Title: Probable pectinesterase/pectinesterase inhibitor 44 (PME44), Arabidopsis thaliana

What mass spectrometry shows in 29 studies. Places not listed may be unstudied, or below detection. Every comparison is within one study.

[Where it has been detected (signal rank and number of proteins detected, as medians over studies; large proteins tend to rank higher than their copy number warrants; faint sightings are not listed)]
leaf epidermis (Arabidopsis thaliana with Fusarium graminearum) | no. 550 of 3600 (1 study)
leaf epidermis | no. 590 of 3700 (1 study)
shoot | no. 1800 of 6000 (3 studies, 780 to 2500)
leaf | no. 1500 of 3100 (5 studies, 300 to 2100)
seedling | no. 2600 of 5000 (9 studies, middle half 1700 to 2800)
whole plant | no. 2500 of 4600 (5 studies, 1500 to 3100)
root | no. 3300 of 7300 (2 studies, 2100 to 4400)
seed | no. 4600 of 7800 (1 study)

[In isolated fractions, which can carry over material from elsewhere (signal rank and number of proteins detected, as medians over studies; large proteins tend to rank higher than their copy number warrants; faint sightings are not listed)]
leaf, cell wall | no. 300 of 2300 (1 study)
leaf, apoplastic fluid | no. 230 of 1300 (1 study)
leaf apoplast, apoplastic fluid (Arabidopsis thaliana with Albugo candida) | no. 310 of 2000 (1 study)
leaf apoplast, apoplastic fluid | no. 310 of 1400 (2 studies, 230 to 390)
leaf apoplast, apoplastic fluid (Arabidopsis thaliana with Albugo laibachii) | no. 480 of 2000 (1 study)
hypocotyl, cytosol | no. 740 of 2900 (1 study)

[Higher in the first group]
gun1-101 clpc1 double mutant (20 days) vs wild type (11 days) [seedlings of Arabidopsis thaliana Col-0]: 2.5-fold (n=3)
var1-1 mutant vs wild type, at 22 °C [whole Arabidopsis thaliana plants]: 1.7-fold (n=3)
nitrogen starvation vs control with nitrogen [Arabidopsis thaliana Col-0 plants]: 1.8-fold (n=4)

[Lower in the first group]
24 h white light vs 0 h (etiolated) [whole seedlings of Arabidopsis thaliana Col-0 grown 3 days in the dark]: 2.3-fold (n=3)
48 h white light vs 0 h (etiolated) [whole seedlings of Arabidopsis thaliana Col-0 grown 3 days in the dark]: 3.4-fold (n=3)
72 h white light vs 0 h (etiolated) [whole seedlings of Arabidopsis thaliana Col-0 grown 3 days in the dark]: 5.7-fold (n=3)
96 h white light vs 0 h (etiolated) [whole seedlings of Arabidopsis thaliana Col-0 grown 3 days in the dark]: 6.5-fold (n=3)
var1-1 mutant vs wild type, under cold stress at 12 °C [whole Arabidopsis thaliana plants]: 2-fold (n=3)
carbon starvation vs control with carbon [Arabidopsis thaliana Col-0 plants]: 1.6-fold (n=4)
carbon starvation vs control with carbon, in atg7 knockout [Arabidopsis thaliana plants]: 2.1-fold (n=4)
carbon starvation vs control with carbon, in atg8 nine-gene mutant [Arabidopsis thaliana plants]: 1.7-fold (n=4)